Title: Cricetulus griseus Target of Myb protein 1 (Tom1) [G3IAI7]

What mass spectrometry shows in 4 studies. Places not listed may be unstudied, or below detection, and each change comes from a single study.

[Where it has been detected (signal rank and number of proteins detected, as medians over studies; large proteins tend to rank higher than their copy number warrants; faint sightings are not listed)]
- CHO-K1 cells; #1200 of 3700 (4 studies, 580 to 2400)
- CHO-K1GS cells; #1600 of 4700 (1 study)

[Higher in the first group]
- stationary phase (168 h) vs exponential growth phase (96 h), in non-antibody-producing CHO-K1GS cells grown in shake-flask culture: 1.6-fold (n=4)